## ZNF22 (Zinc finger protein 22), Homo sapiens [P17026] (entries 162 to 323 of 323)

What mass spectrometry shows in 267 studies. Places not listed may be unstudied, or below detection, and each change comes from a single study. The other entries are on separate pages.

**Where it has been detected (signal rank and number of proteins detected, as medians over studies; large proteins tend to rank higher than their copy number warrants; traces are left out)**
* renal proximal tubular epithelial cells (Homo sapiens with BK polyomavirus)	#4100 of 6400 (1 study)
* MEG-01 cells	#4400 of 7300 (2 studies, 3800 to 5100)
* kidney endothelial cells	#4800 of 8500 (1 study)
* aortic endothelial cells	#4800 of 8600 (1 study)
* HAP1 cells	#4400 of 7100 (6 studies, 3600 to 5900)
* UT-7 cells	#4000 of 5900 (1 study)
* MV4-11 cells	#4100 of 6000 (3 studies, 2200 to 6000)
* mesenchymal stem cells	#4600 of 7500 (1 study)
* lung endothelial cells	#4900 of 8500 (1 study)
* SK-MEL-28 cells	#5600 of 11000 (1 study)
* MCF-7 cells	#4800 of 7800 (3 studies, 3000 to 5400)
* foreskin fibroblasts	#5100 of 9000 (1 study)
* HUVEC	#5200 of 8900 (2 studies, 3900 to 6400)
* liver endothelial cells	#5100 of 8400 (1 study)
* fibroblasts	#4800 of 7600 (1 study)
* MDA-MB-468 cells	#5800 of 11000 (1 study)
* Caco-2 cells (Homo sapiens with Severe acute respiratory syndrome coronavirus 2)	#4900 of 7400 (1 study)
* Calu-3 cells	#4900 of 7400 (1 study)
* KM12 cells	#4700 of 6700 (1 study)
* Caco-2 cells	#4900 of 7400 (1 study)
* cardiac endothelial cells	#5300 of 8400 (1 study)
* RKO cells	#5000 of 7300 (1 study)
* embryoid bodies	#5700 of 9500 (1 study)
* Calu-3 cells (Homo sapiens with Severe acute respiratory syndrome coronavirus 2)	#5100 of 7400 (1 study)
* PC-3 cells	#5700 of 9000 (1 study)
* HEK293 cells	#5500 of 8400 (4 studies, 4600 to 6300)
* KBM-7 cells	#5300 of 7500 (1 study)
* NCI-H1975 cells	#5400 of 7900 (1 study)
* head and neck squamous cell carcinoma tumor	#5800 of 9200 (1 study)
* blood outgrowth endothelial cells	#5600 of 8300 (1 study)
* colorectal tumor	#6500 of 10000 (1 study)
* HCT116 cells	#6800 of 11000 (1 study)
* LS180 cells	#7000 of 11000 (1 study)
* 1321N1 cells	#7100 of 11000 (1 study)

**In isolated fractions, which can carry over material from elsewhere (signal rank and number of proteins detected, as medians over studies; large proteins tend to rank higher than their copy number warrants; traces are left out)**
* U2OS cells, chromatin	#920 of 4400 (2 studies, 700 to 1200)
* BLaER1 cells, chromatin	#1000 of 4800 (1 study)
* HEK293 cells, Sarkosyl-soluble fraction	#920 of 3300 (1 study)
* Huh7 cells, nucleus	#1100 of 4200 (1 study)

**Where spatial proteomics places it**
* nucleus	NCI-H1975 cells, NCI-H2009 cells, HEK293 cells, iNeurons
* high-density nucleosol, including ribosome	HCC827 cells, MCF7 cells, U251 cells
* chromatin	U2OS cells

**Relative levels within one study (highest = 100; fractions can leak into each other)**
* CAL-51 cells 100, HCC1143 cells 79, MDA-MB-157 cells 65, HCC38 cells 62, down to T47D cells 39
* embryoid bodies 100, embryonic stem cells 77, foreskin fibroblasts 55
* RS4;11 cells cell surface 100, SEM cells cell surface 72, TOM-1 cells cell surface 65, REH cells cell surface 64, down to EBV B lymphoblastoid cells cell surface 11
* Kasumi-1 cells 100, ML-2 cells 76, ME-1 cells 73, OCI-AML5 cells 69, down to HEL92.1.7 cells 15
* COG-LL-319h cells 100, 380 cells 89, COG-LL-394h cells 85, COG-LL-355h cells 80, down to TALL-104 cells 29
* KYSE-270 cells 100, TT cells 59, COR-L24 cells 17, SU.86.86 cells 12
* pelvis 100, skull 56, vertebra 43
* K562 cells 100, Jurkat cells 97, LPS141 cells 71, SK-MEL-147 cells 43, down to BLM cells 22
* fractions of neural stem cells: nucleus 100, cytosol 35, whole 30

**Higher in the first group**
* gemcitabine plus JNK-IN-8 vs gemcitabine alone, in human A375 melanoma cells: 1.6-fold (n=3)
* tazemetostat vs DMSO, wild-type HIV-1 infection, in human CD4+ T cells infected in vitro with wild-type HIV-1: 1.8-fold (n=6)
* doxycycline-induced SPG7 E409Q vs uninduced (DMSO), in human HEK cells with inducible His-tagged SPG7: 2.3-fold (n=5)
* chronic heat stress 39 °C for 1 day vs 37 °C, wild type, in human HEK293T cells: 1.6-fold (n=3)
* chronic heat stress 39 °C for 1 day vs 37 °C, Hsp90α knockout, in human HEK293T cells: 1.5-fold (n=3)
* cysteine-free medium vs complete medium (24 h), in human HEK293T cells: 3.3-fold (n=4)
* Torin2 (24 h) vs DMSO, in human HMC3 microglial cells: 1.5-fold (n=3)
* 50 µM mitragynine (24 h) vs DMSO vehicle, in human HT-29 colorectal adenocarcinoma cells: 1.6-fold (n=5)
* Ngn2-induced neurons (18 days) vs hiPSCs, in human hiPSC-derived Ngn2-induced neurons vs human hiPSCs: 2.5-fold (n=2)
* day 8 vs day 0 of neuronal differentiation, in H9 human embryonic stem cells differentiating into induced neurons by NGN2 induction: 1.5-fold (n=2)
* day 10 vs day 0 of neuronal differentiation, in H9 human embryonic stem cells differentiating into induced neurons by NGN2 induction: 1.4-fold (n=2)
* iPSC 201B7 vs parental dermal fibroblasts, in human induced pluripotent stem cells 201B7 vs human dermal fibroblasts HDF1388 in culture: 5.4-fold (n=3)
* day 7 of neuronal differentiation vs undifferentiated iPSCs, in human KOLF2.1J iPSCs differentiated into neurons in culture: 2.5-fold (n=5)
* day 10 of neuronal differentiation vs undifferentiated iPSCs, in human KOLF2.1J iPSCs differentiated into neurons in culture: 2.3-fold (n=5)
* day 14 of neuronal differentiation vs undifferentiated iPSCs, in human KOLF2.1J iPSCs differentiated into neurons in culture: 1.7-fold (n=5)
* day 7 of differentiation vs day 0 iPSCs, in human Ff-I01 iPSCs differentiated into hepatocyte-like cells in 2D culture: 1.5-fold (n=3)
* day 11 of differentiation vs day 0 iPSCs, in human Ff-I01 iPSCs differentiated into hepatocyte-like cells in 2D culture: 1.9-fold (n=3)
* PMA vs untreated, in SNORD98-inactivated cells, in human K562 cells with SNORD98 gene inactivated: 1.8-fold (n=4)
* PMA vs untreated, in SNORD91A-inactivated cells, in human K562 cells with SNORD91A gene inactivated: 1.8-fold (n=4)
* hepatocellular carcinoma tumor vs adjacent non-tumor tissue, in liver tissue from patients with hepatocellular carcinoma: 1.6-fold (n=124)
* long-term estrogen-deprived (LTED) vs parental, both serum-starved and unstimulated, in human MCF7 breast cancer cells: 2.1-fold (n=3)
* long-term estrogen-deprived (LTED) cells in their own estrogen-free medium vs parental cells in normal medium, in human MCF7 breast cancer cells: 2.4-fold (n=3)
* tamoxifen-resistant (TAMR) cells with 4-hydroxytamoxifen vs parental cells in normal medium, in human MCF7 breast cancer cells: 1.6-fold (n=3)
* long-term estrogen deprivation vs parental regular medium, in human MCF7 breast cancer cells: 2.5-fold (n=3)
* E14 (1 µM, 18 h) vs DMSO, in human MM.1S multiple myeloma cells: 2.2-fold (n=4)
* DOT1L inhibitor plus EZH2 inhibitor vs DMSO, in human OCI-Ly8 diffuse large B cell lymphoma cells: 1.6-fold (n=4)
* day 8 vs day 0 of neuronal induction, 2D culture, in human ReNcell neural stem cells differentiated into neurons: 1.5-fold (n=2)
* differentiated vs undifferentiated, wild type, in human SH-SY5Y neuroblastoma cells: 3.2-fold (n=3)
* 8 days vs 0 min of differentiation, in human pluripotent stem cells differentiating into cerebral organoids: 1.5-fold (n=4)
* FB23-2 (8 µM, 24 h) vs DMSO, in patient-derived SU-DIPGXIII diffuse midline glioma cells: 1.6-fold (n=3)
* Semliki Forest virus infection vs mock, in human THP-1 cells: 1.8-fold (n=4)

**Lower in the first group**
* gemcitabine (20 nM, 24 h) vs untreated, in human A375 melanoma cells: 1.6-fold (n=3)
* riboflavin-deficient vs 1 µM riboflavin medium, 144 h, in human A375 melanoma cells: 1.7-fold (n=5)
* EBV infection (2 days) vs uninfected, in primary B cells isolated from human peripheral blood and cultured: 1.7-fold (n=3)
* EBV infection (4 days) vs uninfected, in primary B cells isolated from human peripheral blood and cultured: 5.1-fold (n=3)
* EBV infection (7 days) vs uninfected, in primary B cells isolated from human peripheral blood and cultured: 5.9-fold (n=3)
* EBV infection (14 days) vs uninfected, in primary B cells isolated from human peripheral blood and cultured: 6-fold (n=3)
* EBV infection (28 days) vs uninfected, in primary B cells isolated from human peripheral blood and cultured: 6-fold (n=3)
* differentiated cells vs stem cells, in differentiated epithelial cells of human colon organoids grown in vitro vs stem cells of human colon organoids grown in vitro: 1.8-fold (n=3)
* cortical organoids (BrainPhys medium) vs undifferentiated iPSCs, in 10-week cortical organoids differentiated from human induced pluripotent stem cells vs human induced pluripotent stem cells (UCLiOO017-A-1 line): 2.2-fold (n=3)
* FBL knockdown vs scrambled control, 96 h, in cultured human cells: 1.4-fold (n=3)
* neoplastic parenchyma vs histologically healthy acinar parenchyma, in microdissected parenchymal regions of pancreas from pancreatic ductal adenocarcinoma patients: 5.4-fold (n=9)
* 5 µM FRB44 vs untreated, in patient-derived GNS166 glioma stem cells cultured as adherent neural stem cell cultures: 1.8-fold (n=4)
* 5 µM FRB56 vs untreated, in patient-derived GNS166 glioma stem cells cultured as adherent neural stem cell cultures: 1.7-fold (n=4)
* MLN4924 (2 µM, 24 h) vs DMSO, in human HEK293T cells: 1.7-fold (n=3)
* HBO1 overexpression vs empty vector, in human HEK293T cells: quantified only in vector control (n=3)
* 14 days on 2D polystyrene vs day 0, in CD34-positive hematopoietic stem cells from mobilized peripheral blood of healthy donors, expanded in vitro: 2-fold (n=4)
* 14 days on 3D PDMS scaffolds vs day 0, in CD34-positive hematopoietic stem cells from mobilized peripheral blood of healthy donors, expanded in vitro: 2.4-fold (n=4)
* elesclomol with CuCl2 vs vehicle (DMSO), in human HT-1080 fibrosarcoma cells: 1.4-fold (n=3)
* PSTK knockout vs wild type, in human HT-1080 cells: 2.2-fold (n=5)
* PSTK knockout vs wild type, both treated with BSO, in human HT-1080 cells: 1.9-fold (n=5)
* replicative senescent vs proliferative, in NP-40-insoluble fraction of human IMR90 lung fibroblasts: 2.3-fold (n=4)
* replicative senescent vs proliferative, both ATP-supplemented, in NP-40-insoluble fraction of human IMR90 lung fibroblasts: 2.3-fold (n=4)
* Inflachromene (5 days) vs untreated, in proliferative early-passage human IMR90 lung fibroblasts: quantified only in untreated (n=3)
* replicative senescence vs proliferative, in human IMR90 lung fibroblasts: 1.6-fold (n=4)
* replicative senescence vs proliferative, both treated with 8 uM Bortezomib for 4 h, in human IMR90 lung fibroblasts: 1.7-fold (n=4)
* induced hepatocytes vs iPSCs, both control, in induced hepatocytes differentiated from human iPSCs in culture vs human induced pluripotent stem cells: 3.9-fold (n=5)
* lymphocyte-rich hepatocellular carcinoma vs adjacent normal tissue, in formalin-fixed paraffin-embedded liver tissue from patients with hepatocellular carcinoma: 2-fold (n=13)
* palbociclib (7 days) vs DMSO, in serum-containing medium, in human MDA-MB-231 breast cancer cells: 3.7-fold (n=2)
* palbociclib (7 days) vs DMSO, serum-free medium for the last 24 h, in human MDA-MB-231 breast cancer cells: 3.3-fold (n=3)
* radioresistant vs parental (radiosensitive), in human MDA-MB-231 triple-negative breast cancer cells: 3.9-fold (n=3)
* ONECUT2 induction with doxycycline vs uninduced, in human NCI-H510 small cell lung cancer cells with doxycycline-inducible ONECUT2: 3.4-fold (n=4)
* fragile X syndrome vs control, in neurons differentiated from human pluripotent stem cells: 1.9-fold (n=4)
* STAU1 knockdown vs control, in human RD embryonal rhabdomyosarcoma cells: 2.2-fold (n=3)
* day 18 vs day 0 of neuronal induction, 3D culture, in human ReNcell neural stem cells differentiated into neurons: 1.4-fold (n=2)
* 10-fold excess cysteine vs complete medium (24 h), in human SKBR3 cells: 2.1-fold (n=3)
* temozolomide for 3 days vs untreated, in human U251 glioblastoma cells under continuous temozolomide treatment: 1.8-fold (n=5)
* temozolomide for 6 days vs untreated, in human U251 glioblastoma cells under continuous temozolomide treatment: 3.9-fold (n=5)
* temozolomide for 10 days vs untreated, in human U251 glioblastoma cells under continuous temozolomide treatment: 1.7-fold (n=5)
* temozolomide for 21 days vs untreated, in human U251 glioblastoma cells under continuous temozolomide treatment: 1.6-fold (n=5)
* olaparib vs DMSO, both ARH3 knockout with 90 min H2O2, in chromatin fraction of human U2OS ARH3 knockout cells: 2.3-fold (n=4)
* laminar shear stress vs static, in human umbilical vein endothelial cells (HUVEC) cultured under flow or static conditions: 2.1-fold (n=4)
* oscillatory shear stress vs static, in human umbilical vein endothelial cells (HUVEC) cultured under flow or static conditions: 1.8-fold (n=4)
* TBXT-inhibiting DARPin D4 vs control DARPin E3_5, both with non-targeting sgRNA, in human UM-Chor1 chordoma cells expressing Cas9: 2.1-fold (n=3)
* TBXT-inhibiting DARPin D4 vs control DARPin E3_5, both with IGFBP3 knockout, in human UM-Chor1 chordoma cells expressing Cas9: 1.7-fold (n=3)
* 1 nM R1881 for 28 h vs DMSO, in human VCaP prostate cancer cells after 2 days in hormone-deprived medium: 1.6-fold (n=3)
* etoposide-resistant WERI-ETOR vs parental WERI-RB1, in human WERI-RB1 retinoblastoma cells: quantified only in WERI-RB1 (n=5)

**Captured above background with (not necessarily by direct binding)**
* 1 µM EdU vs no EdU, in EdU-labelled chromatin pull-downs from human cultured cells: quantified only in 1 µM EdU (n=3)
* 50 µM EdU vs no EdU, in EdU-labelled chromatin pull-downs from human cultured cells: quantified only in 50 µM EdU (n=3)
* anti-IGF2BP3 pull-down vs control IgG, tunicamycin, in anti-IGF2BP3 or control IgG immunoprecipitates from human HCT116 cells: quantified only in IGF2BP3 tunicamycin (n=3)
* Flag-YTHDC1 pull-down vs empty vector pull-down, in anti-FLAG pull-downs from human HEK293T cells: 4.1-fold (n=3)
* wild-type FUS-eGFP pull-down vs untargeted control pull-down, in anti-GFP pull-downs from human iPSC-derived neurons: 15-fold (n=3)
* P525L FUS-eGFP pull-down vs untargeted control pull-down, in anti-GFP pull-downs from human iPSC-derived neurons: 9.7-fold (n=3)

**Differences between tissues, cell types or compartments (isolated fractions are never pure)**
* blood outgrowth endothelial cells vs umbilical vein endothelial cells, both untreated, in Homo sapiens: 2.3-fold lower (n=3)
* nucleus vs cytosol, resting cells, in Homo sapiens CD4+ T cells: 8-fold higher (n=3)
* foreskin fibroblasts vs H9 embryonic stem cells, in Homo sapiens: 1.4-fold lower (n=3)
* foreskin fibroblasts vs HS980 embryonic stem cells, in Homo sapiens: 1.3-fold lower (n=3)
* nuclear vs cytoplasmic fraction, mock-infected, in Homo sapiens foreskin fibroblasts: quantified only in Nucleus mock (n=3)
* CD44-negative GLAST-negative oligodendrocyte-like cells vs CD44-positive GLAST-positive astrocyte-like cells, in sorted cells of the IDH1-mutant astrocytoma-derived line LGG275 after growth factor withdrawal: 1.5-fold higher (n=3)
* nucleus vs whole cell input, in human neural stem cells: 2.9-fold higher (n=4)
* nucleus vs cytosol, in human neural stem cells: 2.6-fold higher (n=4)
* hSYN1::dTomato+ neurons vs SOX2::EGFP+ progenitors at day 40, in Homo sapiens: 1.4-fold higher (n=3)
* RS4;11 B-ALL cells vs EBV B lymphoblastoid cells, in Homo sapiens cell surface: 7.3-fold higher (n=3)
* skull vs pelvis, in Homo sapiens: 1.8-fold lower (n=15)

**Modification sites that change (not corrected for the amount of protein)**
* S42 phosphorylation (P17026): cisplatin for 24 h vs untreated, V5 control cells, in human OVCAR5 ovarian cancer cells: 2.6-fold lower (n=4)
* S42 phosphorylation (P17026): cisplatin for 24 h vs untreated, V5-CT45 cells, in human OVCAR5 ovarian cancer cells: 2.3-fold lower (n=4)
* S49 phosphorylation (P17026): 30 min anti-IgM stimulation vs unstimulated, both with DMSO solvent, in human BL-2 Burkitt lymphoma cells: 2.4-fold higher (n=2)
* S49 phosphorylation (P17026): VEGFA (5 min) vs untreated, in human coronary artery endothelial cells in culture: 2.1-fold higher (n=4)
* S49 phosphorylation (P17026): VEGFA (15 min) vs untreated, in human coronary artery endothelial cells in culture: 16-fold higher (n=4)
* S49 phosphorylation (P17026): activation for 15 min vs unstimulated, in human Jurkat T cells: 6-fold higher (n=3)
* S49 phosphorylation (P17026): activation for 6 h vs unstimulated, in human Jurkat T cells: 2.6-fold higher (n=3)
* S49 phosphorylation (P17026): activation for 18 h vs unstimulated, in human Jurkat T cells: 2.5-fold lower (n=3)
* S49 phosphorylation (P17026): overnight delay vs direct processing, both snap-frozen, in mononuclear cells from acute myeloid leukemia patient blood, snap-frozen: quantified only in overnight, snap-frozen (n=2)
* S49 phosphorylation (P17026): PPP1R9B knockout vs parental cells, in human MDA-MB-231 breast cancer cells: 6.3-fold lower (n=3)
* S49 phosphorylation (P17026): vvDD-IL2 vaccinia virus infection vs mock, in human PANC-1 pancreatic carcinoma cells: 2.3-fold higher (n=4)
* S49 phosphorylation (P17026): LY2874455 (100 nM) vs FGF1 (100 ng/ml), in human RMS559 rhabdomyosarcoma cells (FGFR4 V550L): 6-fold lower (n=3)
* S49 phosphorylation (P17026): 2 µM rosiglitazone vs solvent control, in differentiated human SGBS adipocytes at day 12: 4.9-fold lower (n=4)
* S49 phosphorylation (P17026): SCF (8 min) vs untreated, in human skin-derived mast cells cultured from skin: 6.4-fold higher (n=3)
* S49 phosphorylation (P17026): SCF (30 min) vs untreated, in human skin-derived mast cells cultured from skin: 8.9-fold higher (n=3)
* S49 phosphorylation (P17026): SCF (8 min) vs untreated, in human skin-derived mast cells cultured from foreskin tissue: 6.4-fold higher (n=3)
* S49 phosphorylation (P17026): SCF (30 min) vs untreated, in human skin-derived mast cells cultured from foreskin tissue: 8.9-fold higher (n=3)
* S49 phosphorylation (P17026): additional 10% serum (10 min) vs untreated, in human SU-DHL-4 cells: 2.7-fold higher (n=4)